# Nucleobindin-1 (NUCB1), Homo sapiens [Q02818] (entries 1 to 262 of 1312)

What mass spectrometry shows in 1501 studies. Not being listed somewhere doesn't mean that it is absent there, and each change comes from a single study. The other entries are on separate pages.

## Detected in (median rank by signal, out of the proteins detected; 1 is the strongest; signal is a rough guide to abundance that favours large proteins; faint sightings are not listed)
- sweat | #50 of 920 (2 studies, 46 to 54)
- BeWo b30 cells | #140 of 4000 (1 study)
- breast milk | #63 of 460 (1 study)
- ileal organoid cells | #14 of 22 (1 study)
- TT cells | #270 of 8100 (1 study)
- tear fluid and conjunctival cells | #100 of 1100 (1 study)
- dentin | #37 of 120 (1 study)
- induced hepatocytes | #260 of 5900 (1 study)
- urothelial tumor cells | #230 of 3700 (1 study)
- pheochromocytoma cells | #230 of 3600 (1 study)
- valve interstitial cells | #330 of 7600 (1 study)
- stem cell-derived islets | #270 of 4700 (1 study)
- internal thoracic artery endothelial cells | #220 of 3000 (1 study)
- neural retina | #110 of 810 (1 study)
- urothelial tumoroids | #250 of 3800 (1 study)
- cortex-derived Silk-Ovarioids | #97 of 580 (1 study)
- MCF7 and T47D cells | #360 of 7400 (1 study)
- hESC-derived organoids | #360 of 7200 (1 study)
- NP/inner annulus fibrosus | #130 of 990 (1 study)
- DKFZ-BT66 cells | #320 of 5700 (1 study)
- nucleus pulposus | #130 of 830 (1 study)
- inner annulus fibrosus | #150 of 970 (1 study)
- bronchoalveolar lavage fluid | #220 of 2000 (3 studies, 200 to 1600)
- pancreatic β-like cell spheroids | #240 of 2400 (1 study)
- Tig120 fibroblasts | #300 of 3500 (1 study)
- LGG275 astrocytoma cells | #370 of 5300 (1 study)
- tear fluid | #250 of 2400 (7 studies, 130 to 900)
- outer annulus fibrosus | #200 of 1500 (1 study)
- RH36 cells | #340 of 4300 (1 study)
- naive pluripotent stem cells | #340 of 4300 (1 study)
- Ewing sarcoma cells | #450 of 7300 (1 study)
- stem cell-derived cerebral organoids | #390 of 5600 (1 study)
- mammary xenograft tumor (Homo sapiens with Mus musculus) | #500 of 8100 (1 study)
- H4 cells | #400 of 5100 (1 study)
- PNT1A cells | #410 of 5300 (1 study)
- cancer cell lines | #480 of 6900 (2 studies, 450 to 500)
- nasal secretions | #230 of 1400 (1 study)
- synovial fibroblasts | #390 of 4100 (2 studies, 140 to 650)
- mitral valve | #340 of 3000 (1 study)
- head and neck squamous cell carcinoma tumor | #600 of 9200 (1 study)
- proximal tubular epithelial cells | #500 of 6400 (1 study)
- meibomian gland carcinoma cells | #380 of 3800 (1 study)
- inner foreskin | #150 of 580 (1 study)
- lentoid bodies | #590 of 8700 (1 study)
- medulla-derived Silk-Ovarioids | #150 of 580 (1 study)
- aqueous humor | #170 of 740 (6 studies, 70 to 360)
- outer foreskin | #160 of 600 (1 study)
- pancreatic neuroendocrine neoplasm | #540 of 7000 (1 study)
- luminal progenitor cells | #500 of 5800 (1 study)
- CD4+ CAR-T cells | #460 of 5100 (1 study)
- hepatic stellate cells | #520 of 6400 (1 study)
- iPSC-derived astrocytes (Homo sapiens with JC polyomavirus) | #570 of 7600 (1 study)
- Merkel cell carcinoma xenograft tumor (Homo sapiens with Mus musculus) | #680 of 11000 (1 study)
- NCM460 cells | #240 of 1300 (1 study)
- kidney tubules | #460 of 5000 (1 study)
- EBC-1 cells | #470 of 5000 (2 studies, 180 to 760)
- semen | #240 of 1300 (2 studies, 95 to 380)
- A549 cells (Homo sapiens with Simian adenovirus Y25 with Severe acute respiratory syndrome coronavirus 2) | #550 of 6400 (1 study)
- seminal plasma | #150 of 460 (2 studies, 37 to 260)
- melanoma tumor | #360 of 2700 (1 study)
- Calu-3 cells | #600 of 7400 (2 studies, 550 to 640)
- cerebrospinal fluid | #190 of 760 (28 studies, middle half 170 to 270)
- vitreous humor | #170 of 600 (4 studies, 100 to 330)
- myoblasts (Homo sapiens with Zika virus) | #400 of 3300 (1 study)
- MEL202 R625G-DEG cells | #620 of 7900 (1 study)
- aortic smooth muscle cells | #510 of 5300 (1 study)
- paraganglioma | #420 of 3500 (1 study)
- mesangial cells | #590 of 6800 (1 study)
- dermal lymphatic endothelial cells | #490 of 4600 (1 study)
- tumor | #570 of 6200 (1 study)
- iPSC-derived neural cells | #660 of 8300 (1 study)
- fibroblasts (Homo sapiens with Human betaherpesvirus 5) | #610 of 6900 (1 study)
- PEO1 cells | #580 of 6300 (1 study)
- SGBS preadipocytes | #380 of 2600 (1 study)
- MD55A3 cells | #650 of 7700 (1 study)
- testicular peritubular cells | #380 of 2600 (2 studies, 320 to 440)
- 1BR3-hTERT cells | #650 of 7400 (1 study)
- WM239A cells | #640 of 7200 (1 study)
- cartilage chondrocytes | #420 of 3100 (1 study)
- coronary artery endothelial cells | #470 of 3900 (4 studies, 230 to 840)
- coronary artery | #230 of 880 (1 study)
- MRC-5 cells | #590 of 5900 (1 study)
- ABC-1 cells | #440 of 3300 (1 study)
- ocular surface | #310 of 1600 (1 study)
- iPSC-derived neuronal cells | #690 of 7600 (1 study)
- QH cells | #470 of 3500 (1 study)
- DKFZ-BT40 cells | #600 of 5600 (1 study)
- SNU-C5 cells (Homo sapiens with Escherichia coli) | #770 of 9100 (1 study)
- ileal surface epithelium | #260 of 1100 (1 study)
- bronchoalveolar lavage fluid (Homo sapiens with Severe acute respiratory syndrome coronavirus 2) | #220 of 720 (1 study)
- N/TERT-1 keratinocytes | #680 of 6900 (1 study)
- monocyte-derived macrophages | #510 of 3900 (10 studies, middle half 360 to 790)
- NCI-H292 cells | #370 of 2000 (1 study)
- aortic endothelial cells | #650 of 6100 (2 studies, 340 to 960)
- KMS-34 cells | #560 of 4700 (1 study)
- lung adenocarcinoma cells | #700 of 7100 (2 studies, 500 to 900)
- nasal mucosa | #530 of 4000 (1 study)
- pancreatic cancer cell lines | #490 of 3500 (1 study)
- SNU-C5 cells | #750 of 8000 (1 study)
- HCA2 fibroblasts | #370 of 2000 (1 study)
- bronchial epithelial cells (Homo sapiens with Severe acute respiratory syndrome-related coronavirus) | #620 of 5400 (1 study)
- bone marrow mesenchymal stromal cells | #590 of 4800 (2 studies, 560 to 610)
- bronchial epithelial cells (Homo sapiens with Severe acute respiratory syndrome coronavirus 2) | #630 of 5400 (1 study)
- KYSE-270 cells | #780 of 8300 (1 study)
- granulosa cells | #550 of 4000 (4 studies, 340 to 720)
- dermal fibroblasts | #640 of 5300 (10 studies, middle half 570 to 720)
- ACH-3P cells | #450 of 2600 (1 study)
- synovial membrane | #740 of 7000 (1 study)
- metastatic pancreatic ductal adenocarcinoma tumor | #750 of 7000 (1 study)
- lung alveoli | #370 of 1700 (1 study)
- HaCaT cells (Homo sapiens with Human alphaherpesvirus 1) | #680 of 5800 (1 study)
- endothelial cells | #600 of 4300 (1 study)
- bone marrow mesenchymal stem cells | #580 of 4000 (3 studies, 560 to 1100)
- sputum | #340 of 1400 (4 studies, 260 to 1200)
- pancreatic tumor epithelium | #520 of 3200 (1 study)
- A549 cells (Homo sapiens with Influenza B virus) | #680 of 5300 (1 study)
- craniopharyngioma | #560 of 3600 (1 study)
- dental pulp stem cells | #620 of 4400 (1 study)
- RC-K8 cells | #830 of 7800 (1 study)
- fibroblasts (Homo sapiens with human cytomegalovirus) | #760 of 6600 (1 study)
- dermal microvascular endothelial cells | #770 of 6700 (2 studies, 540 to 990)
- HFFF2 cells | #770 of 6700 (1 study)
- A549 cells (Homo sapiens with Human adenovirus C serotype 5) | #710 of 5600 (1 study)
- HBLAK cells | #460 of 2400 (1 study)
- gastric cancer cell lines | #820 of 7500 (1 study)
- differentiated neural progenitor cells | #730 of 5900 (1 study)
- BxPC-3 cells | #550 of 3300 (3 studies, 550 to 970)
- CuFi-5 cells | #580 of 3700 (1 study)
- kidney tubular epithelial cells | #920 of 9200 (1 study)
- MRC-5 cells (Homo sapiens with Simian adenovirus Y25 with Severe acute respiratory syndrome coronavirus 2) | #740 of 5900 (1 study)
- iPSC-derived cardiac cells | #800 of 6800 (1 study)
- iris | #510 of 2800 (1 study)
- SK-OV-3 cells | #570 of 3400 (6 studies, 180 to 1700)
- BJ fibroblasts | #490 of 2500 (1 study)
- cortical organoids | #680 of 4800 (5 studies, 420 to 1100)
- saliva | #270 of 770 (11 studies, middle half 180 to 350)
- metastatic tumor | #450 of 2100 (1 study)
- colorectal cancer organoids | #800 of 6200 (3 studies, 740 to 1100)
- liver spheroids | #620 of 3700 (2 studies, 570 to 670)
- SD-1 cells | #770 of 5700 (1 study)
- HFFF-TERT fibroblasts | #850 of 6900 (2 studies, 730 to 960)
- pleura | #760 of 5500 (1 study)
- ileum | #610 of 3500 (1 study)
- HFFF-TERT fibroblasts (Homo sapiens with Human betaherpesvirus 5) | #860 of 7000 (2 studies, 820 to 900)
- fibroblasts (Homo sapiens with Murine respirovirus) | #880 of 7300 (1 study)
- pancreatic stroma | #460 of 2000 (1 study)
- iPSC-derived retinal pigment epithelium | #900 of 7600 (1 study)
- cervical squamous cell carcinoma cells | #820 of 6300 (1 study)
- LX-2 cells | #890 of 7300 (2 studies, 530 to 1200)
- HGEK-16 gingival keratinocytes (Homo sapiens with Aggregatibacter aphrophilus with Aggregatibacter actinomycetemcomitans) | #600 of 3300 (1 study)
- astrocytes (Homo sapiens with Severe acute respiratory syndrome coronavirus 2) | #780 of 5600 (1 study)
- ARPE-19 cells | #850 of 6600 (2 studies, 640 to 1100)
- bronchial epithelial cells | #640 of 3700 (3 studies, 160 to 920)
- right atrium | #760 of 5200 (2 studies, 550 to 970)
- pancreatic duct-like organoids | #750 of 5200 (2 studies, 520 to 980)
- spleen | #600 of 3200 (1 study)
- urine | #410 of 1500 (9 studies, middle half 310 to 490)
- breast cell lines | #510 of 2300 (1 study)
- aortic valve | #650 of 3800 (1 study)
- skin fibroblasts | #670 of 4100 (9 studies, middle half 620 to 810)
- colon goblet cells | #870 of 6800 (1 study)
- pancreatic tumor | #760 of 5100 (4 studies, 650 to 920)
- Calu-3 cells (Homo sapiens with Severe acute respiratory syndrome coronavirus 2) | #910 of 7400 (3 studies, 590 to 930)
- liver sinusoidal endothelial cells | #880 of 6800 (1 study)
- HK-2 cells (Homo sapiens with Severe acute respiratory syndrome coronavirus 2) | #700 of 4300 (1 study)
- bile duct | #560 of 2800 (2 studies, 340 to 770)
- astrocytes (Homo sapiens with Human immunodeficiency virus 1 with Severe acute respiratory syndrome coronavirus 2) | #790 of 5600 (1 study)
- small intestine epithelium | #320 of 890 (1 study)
- iPSC-derived myoblasts | #810 of 5700 (1 study)
- articular chondrocytes | #910 of 7200 (1 study)
- A549 cells | #840 of 6200 (30 studies, middle half 610 to 1200)
- GAMG cells | #890 of 7000 (2 studies, 780 to 1000)
- induced neurons | #820 of 5900 (5 studies, 210 to 1300)
- ovarian tumor | #920 of 7300 (3 studies, 660 to 1100)
- myoblasts | #560 of 2700 (2 studies, 450 to 660)
- iPSC-derived podocytes | #630 of 3400 (1 study)
- 3D intestinal model | #360 of 1100 (1 study)
- brain microvascular endothelial cells | #760 of 4900 (5 studies, 590 to 1400)
- osteoblasts | #910 of 7100 (1 study)
- blood outgrowth endothelial cells | #1000 of 8300 (1 study)
- breast tumor | #610 of 3100 (8 studies, middle half 570 to 680)
- ME-1 cells | #840 of 5800 (1 study)
- A549 cells (Homo sapiens with Influenza A virus) | #930 of 7100 (4 studies, 680 to 1400)
- trophoblast stem cells | #800 of 5200 (2 studies, 480 to 1100)
- hepatic progenitor cells | #640 of 3400 (1 study)
- MFM223 and MDA-MB-231 cells | #920 of 6900 (1 study)
- Mast97 cells | #1000 of 8700 (1 study)
- HUVEC-CS cells | #860 of 5900 (1 study)
- coronary artery smooth muscle cells | #710 of 4000 (1 study)
- HGEK-16 gingival keratinocytes (Homo sapiens with Aggregatibacter actinomycetemcomitans) | #650 of 3300 (1 study)
- Ewing sarcoma xenograft tumors (Homo sapiens with Mus musculus) | #840 of 5600 (1 study)
- UPMD2 cells | #630 of 3200 (1 study)
- enteroids | #900 of 6300 (1 study)
- KM12C cells | #930 of 6800 (1 study)
- U-87 MG cells | #810 of 5200 (4 studies, 550 to 870)
- HSMM-C3 cells | #730 of 4100 (1 study)
- neural progenitor cells | #860 of 5700 (5 studies, 460 to 1800)
- mesenchymal stem cells | #790 of 4800 (4 studies, 570 to 980)
- liver endothelial cells | #1100 of 8400 (1 study)
- lung endothelial cells | #1100 of 8500 (1 study)
- colon mucosa | #700 of 3700 (4 studies, 640 to 950)
- skin-derived mast cells | #740 of 4100 (1 study)
- cardiac endothelial cells | #1100 of 8400 (1 study)
- HFF-1 cells (Homo sapiens with Human betaherpesvirus 5) | #820 of 5100 (1 study)
- intestinal epithelial cell monolayers | #860 of 5500 (1 study)
- colon | #760 of 4300 (9 studies, middle half 580 to 1000)
- amniotic fluid cells | #490 of 1800 (3 studies, 230 to 800)
- thyroid gland | #730 of 4000 (3 studies, 480 to 960)
- peripheral blood mononuclear cells | #900 of 5900 (5 studies, 730 to 1700)
- skin organoid epidermis | #990 of 7100 (1 study)
- colorectal adenoma | #850 of 5200 (2 studies, 740 to 960)
- embryoid bodies | #1000 of 7200 (1 study)
- myospheres | #580 of 2500 (1 study)
- gingival fibroblasts (Homo sapiens with Human alphaherpesvirus 1) | #850 of 5200 (1 study)
- olfactory neuroepithelial cells | #640 of 2900 (1 study)
- SKOV3-IP1 cells | #940 of 6300 (1 study)
- fibroblasts | #900 of 5700 (6 studies, 720 to 1700)
- glomerulus | #510 of 1800 (4 studies, 350 to 690)
- KBM-7 cells | #1000 of 7500 (1 study)
- patient-derived tumoroids | #970 of 6600 (1 study)
- SUM159PT cells | #890 of 5600 (6 studies, 250 to 1800)
- liver | #820 of 4700 (19 studies, middle half 670 to 1100)
- HPNE cells | #840 of 4900 (1 study)
- BJ-5ta cells | #960 of 6400 (1 study)
- endothelial colony forming cells | #1100 of 8300 (1 study)
- uterine fluid | #590 of 2400 (1 study)
- SK-MEL-28 cells | #1000 of 7000 (2 studies, 940 to 1100)
- cerebral organoids | #890 of 5400 (9 studies, middle half 660 to 1200)
- BT-549 cells | #1000 of 7000 (3 studies, 630 to 1500)
- THP-1 macrophages (Homo sapiens with Vaccinia virus) | #1000 of 7200 (1 study)
- SF188 cells | #640 of 2800 (1 study)
- microglia | #1000 of 7200 (1 study)
- A549-hACE2 cells | #990 of 6700 (1 study)
- HGEK-16 gingival keratinocytes | #680 of 3100 (1 study)
- HK-2 cells | #830 of 4600 (2 studies, 740 to 910)
- HFF-1 cells (Homo sapiens with Monkeypox virus) | #670 of 3000 (1 study)
- HFFF-TERT fibroblasts (Homo sapiens with Vaccinia virus) | #1000 of 6900 (2 studies, 740 to 1300)
- THP-1 macrophages | #780 of 4000 (10 studies, middle half 690 to 1300)
- carotid atherosclerotic plaque | #680 of 3000 (2 studies, 290 to 1100)
- SW1990 cells | #1000 of 7000 (1 study)
- monocyte-derived dendritic cells | #570 of 2100 (1 study)
- RD cells | #1100 of 7700 (2 studies, 540 to 1600)
- CA1 region of hippocampus | #910 of 5300 (1 study)
- A549-hACE2 cells (Homo sapiens with Severe acute respiratory syndrome coronavirus 2) | #1000 of 6700 (1 study)
- NB1 cells | #1100 of 8300 (2 studies, 690 to 1600)
- UPMM3 cells | #710 of 3200 (1 study)
- midbrain organoids | #830 of 4400 (2 studies, 650 to 1000)
- esophagus | #790 of 4000 (4 studies, 600 to 1500)
- MAST109 cells | #1200 of 8700 (1 study)
- circulating osteoprogenitor cells | #680 of 2900 (1 study)
- ovarian carcinoma | #840 of 4400 (1 study)
- 3D intestinal model (Homo sapiens with Entamoeba histolytica) | #440 of 1200 (1 study)
- HUVEC | #990 of 6000 (7 studies, 530 to 3300)
- adrenal medulla | #630 of 2400 (1 study)
- lymphoma cell lines | #1200 of 9100 (1 study)
- prefrontal cortex | #1200 of 8500 (1 study)
- adipose tissue mast cells | #700 of 3000 (1 study)
- kidney endothelial cells | #1200 of 8500 (1 study)
- induced pluripotent stem cells | #1100 of 7000 (20 studies, middle half 850 to 1400)
- pancreatic ductal adenocarcinoma xenograft (Homo sapiens with Mus musculus) | #680 of 2800 (1 study)
- H1944 cells | #670 of 2700 (1 study)
- trophectoderm stem cells | #710 of 3000 (1 study)